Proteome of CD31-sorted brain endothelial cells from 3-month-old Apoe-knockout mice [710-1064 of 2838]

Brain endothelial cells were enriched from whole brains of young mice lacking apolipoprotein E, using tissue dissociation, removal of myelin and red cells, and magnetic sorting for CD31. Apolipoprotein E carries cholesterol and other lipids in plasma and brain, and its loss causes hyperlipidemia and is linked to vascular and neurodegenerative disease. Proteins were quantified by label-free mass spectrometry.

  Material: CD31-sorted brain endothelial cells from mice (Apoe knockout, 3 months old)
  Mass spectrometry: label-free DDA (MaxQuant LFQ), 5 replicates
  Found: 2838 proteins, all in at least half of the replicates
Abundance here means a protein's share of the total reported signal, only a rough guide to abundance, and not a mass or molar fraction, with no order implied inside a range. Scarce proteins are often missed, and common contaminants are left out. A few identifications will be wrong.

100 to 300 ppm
  Abcd3
  Abhd14b
  Ablim1
  Acly
  Aco1
  Acot9/Acot10
  Acox1
  Acsl1
  Acsl3
  Acss1
  Acta2/Actg2
  Actr2
  Adam10
  Add3
  Adk
  Afg3l2
  Agfg1
  Agk
  Agpat3
  Ahcyl1
  Ak2
  Ak4
  Akap12
  Aldh1l1
  Anxa11
  Anxa4
  Aoc3
  Ap2s1
  Api5
  Apool
  Aqp1
  Arhgap1
  Arl6ip5
  Arpc1b
  Arpc3
  Arsb
  Atad1
  Atp13a1
  Atp1b3
  Atp2a3
  Atp2b2
  Atp5pf
  Atp6v0a1
  Atp6v1b2
  Atp6v1e1
  Atp6v1g1
  B2m
  Basp1
  Bcat2
  Blvrb
  Bpnt1
  C1qbp
  Cab39l
  Calm3/Calm2/Calm1
  Capg
  Capza1
  Capza2
  Cbx3
  Ccar2
  Cdc37
  Cend1
  Cenpv
  Chchd2
  Chdh
  Cilk1
  Ckmt1
  Clic5
  Clip1
  Clpp
  Clta
  Clybl
  Cmpk1
  Cnbp
  Cnpy2
  Comt
  Copb2
  Copg1
  Coro1b
  Cox7c
  Cp
  Cpe
  Cpne1
  Crat
  Crocc
  Cryzl2
  Ctsz
  Cyb5r1
  Cyfip1
  Dbnl
  Dcps
  Ddah1
  Ddx1
  Ddx17
  Des
  Dhrs4
  Dhx15
  Dnaja2
  Dnajb11
  Dnm1l
  Dync1i2
  Ech1
  Eef1b
  Ehd1
  Eif3b
  Eif3c
  Eif4a2
  Eif4a3
  Eif4b
  Eif4h
  Eloc
  Enpep
  Entpd1
  Eps8l2
  Erap1
  Ero1a
  Erp29
  Esd
  Fahd2a
  FAM120A
  Fasn
  Fkbp1a
  Fkbp2
  Fmo1
  Fmo2
  Fus
  G3bp1
  Gaa
  Gde1
  Gdi1
  Get3
  Gfap
  Glrx3
  Gls
  Gna11
  Gnaq
  Gng12
  Gpx1
  Gpx4
  Grhpr
  Gsr
  H1-1
  Hacd3
  Hexb
  Hmgcl
  Hmgcs2
  Hnrnpab
  Hnrnpul1
  Hsdl2
  Hspa1b/Hspa1a
  Hsph1
  Huwe1
  Ilf2
  Ilf3
  Impa1
  Itga7
  Itpr1
  Itpr3
  Jup
  Kars1
  Khdrbs1
  Lamp1
  Limch1
  Lpp
  Manf
  Map1b
  Mapk1
  Mapk3
  Mapre1
  Marcks
  Mecr
  Mpst
  Mtch1
  Mtpn
  Mvp
  Mybbp1a
  Myef2
  Myh14
  Myl12b
  Myo6
  Nadk2
  Naga
  Napa
  Naxe
  Nckap1
  Ncln
  Ndrg2
  Ndufb11
  Ndufb7
  Ndufb8
  Ndufb9
  Ndufc2
  Nfs1
  Nid1
  Nsfl1c
  Nudc
  Nup155
  Nup205
  Ociad1
  Ociad2
  Ocln
  Pabpc1
  Pacsin2
  Pafah1b1
  Pak2
  Pcbp2
  Pck2
  Pcyox1
  Pde2a
  Pdhx
  Pds5b
  Pfkl
  Pfkp
  Pgd
  Pgls
  Pgm1
  Pgm2
  Pgm5
  Phgdh
  Pitpna
  Pitrm1
  Plin3
  Pnp
  Pon2
  Ppa2
  Ppid
  Ppm1f
  Ppp1r12a
  Prkar1a
  Prkar2a
  Psip1
  Psma3
  Psma4
  Psma5
  Psma7
  Psmb1
  Psmc1
  Psmc2
  Psmc3
  Psmc4
  Psmc5
  Psmc6
  Psmd1
  Psmd11
  Psmd2
  Psmd3
  Psmd4
  Psme2
  Purb
  Pygm
  Qdpr
  Rab18
  Rab21
  Rab35
  Rab5c
  Rabep1
  Raly
  Rap1b
  Rbm3
  Reep5
  Rhog
  Rida
  Rpl19
  Rpl22
  Rpl23
  Rpl24
  Rpl30
  Rpl32
  Rpl35
  Rpl35a
  Rpl36a
  Rpl37a
  Rps10
  Rps12
  Rps21
  Rps23
  Rtcb
  Rtn3
  RTRAF
  S100a9
  Scamp1
  Scarb2
  Sec61a1
  Sec61b
  Sec62
  Septin8
  Serpinb9
  Set
  Sf1
  Sf3a1
  Sh3bgrl
  Shmt2
  Sirt2
  Slc25a1
  Slc25a13
  Slc25a20
  Slc25a24
  Slc30a1
  Slc4a4
  Slirp
  Smc3
  Snrnp70
  Snrpa1
  Snrpd2
  Sntb2
  Snx1
  Snx2
  Snx5
  Snx6
  Sorbs3
  Sparc
  Srsf2
  Ssr1
  Ssr4
  St13
  Stim1
  Stk39
  Stom
  Stoml2
  Sugt1
  Syncrip
  Sypl1
  Tgfb1i1
  Thrap3
  Timm13
  Timm44
  Timm50
  Tmed2
  Tmed7
  Tmed9
  Tmem30a
  Tmem43
  Tmsb10
  Tmt1a
  Tmx3
  Tns2
  Tor1aip1
  Tpd52l2
  Tpt1
  Tra2b
  Trap1
  Tuba4a
  Twf1
  Twf2
  Txnl1
  Uchl1
  Ugt8
  Uqcr10
  Usp5
  Vars1
  Vps29
  Vwa8
  Wars1
  Zmpste24
  Znf512
  Zyx